**Saccharomyces cerevisiae RPC19 (DNA-directed RNA polymerases I and III subunit RPAC2)**

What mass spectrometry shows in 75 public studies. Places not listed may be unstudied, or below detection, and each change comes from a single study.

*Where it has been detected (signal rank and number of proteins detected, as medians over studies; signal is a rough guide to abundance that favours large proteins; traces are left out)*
  colonies  rank 350 of 2500 (1 study)
  cultured cells  rank 930 of 3300 (61 studies, middle half 620 to 1200)
  meiotic cells  rank 1600 of 2600 (1 study)

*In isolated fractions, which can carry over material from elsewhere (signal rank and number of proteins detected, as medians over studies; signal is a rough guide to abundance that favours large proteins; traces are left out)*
  cultured cells, 24,000 g pellet  rank 270 of 3400 (1 study)
  cultured cells, 78,000 g pellet  rank 250 of 2800 (1 study)
  cultured cells, 12,000 g pellet  rank 320 of 3600 (1 study)
  cultured cells, 6,000 g pellet  rank 470 of 4000 (1 study)
  cultured cells, nucleus  rank 490 of 3400 (2 studies, 240 to 740)
  cultured cells, cytosol  rank 520 of 2600 (1 study)
  cultured cells, soluble fraction  rank 560 of 2700 (1 study)
  cultured cells, 1,000 g pellet  rank 760 of 3900 (1 study)
  cultured cells, 3,000 g pellet  rank 860 of 3900 (1 study)
  cultured cells, mitochondria  rank 850 of 3500 (2 studies, 650 to 1000)
  cultured cells, insoluble fraction  rank 790 of 2800 (1 study)
  cultured cells, crude membranes  rank 1000 of 3500 (1 study)

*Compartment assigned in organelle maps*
  nucleus  yeast cells

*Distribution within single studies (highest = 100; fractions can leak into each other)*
  fractions of cultured cells: whole 100, crude membranes 73, ER membranes, Rtn1 immunoisolation 40, carbonate-washed membranes 27
  fractions of cultured cells: 100 kDa filter retentate 100, 50 kDa filter retentate 47, 30 kDa filter retentate 24
  fractions of cultured cells: 78,000 g pellet 100, 24,000 g pellet 92, 12,000 g pellet 85, 6,000 g pellet 63, down to 3,000 g pellet 36

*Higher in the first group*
  Saccharomyces cerevisiae cells | 2 h recovery vs YPE growth, wild type | 1.6× (n=3)

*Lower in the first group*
  wild-type Saccharomyces cerevisiae cells grown in SCD medium | tunicamycin (4 h) vs untreated | 1.9× (n=4)
  wild-type Saccharomyces cerevisiae cells grown in SCD medium | tunicamycin (4 h) vs untreated, in rpn4 deletion cells | 1.6× (n=4)
  chromatin fraction of alpha-factor G1-arrested Saccharomyces cerevisiae cells | Zeocin vs untreated, in wild-type cells | 2.5× (n=3)
  Saccharomyces cerevisiae cells | ethanol vs glucose as carbon source, wild type | 1.8× (n=4)
  mitochondria isolated from Saccharomyces cerevisiae YPH499 cells | 37 °C vs 23 °C in wild type | 1.6× (n=4)

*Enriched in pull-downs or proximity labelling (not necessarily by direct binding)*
  GFP-trap pull-downs from Saccharomyces cerevisiae W303 cells | Mcm4-GFP pull-down vs untagged control, both untreated | 3× (n=4)
  GFP-trap pull-downs from Saccharomyces cerevisiae W303 cells | Mcm4-GFP pull-down vs untagged control, both with MMS | 2.3× (n=3)
  anti-FLAG pull-downs from Saccharomyces cerevisiae cells | FLAG-tagged Jlp2 pull-down vs HA-tagged Jlp2 control | 4.9× (n=4)

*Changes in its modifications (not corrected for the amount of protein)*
  T10 phosphorylation (P28000): Saccharomyces cerevisiae cells grown in SD medium | 8 days of starvation vs exponential growth, both untreated | quantified only in day 8 untreated (n=3)
  T15 phosphorylation (P28000): Saccharomyces cerevisiae cells grown in SD medium | 8 days of starvation vs exponential growth, both untreated | 4.2× higher (n=3)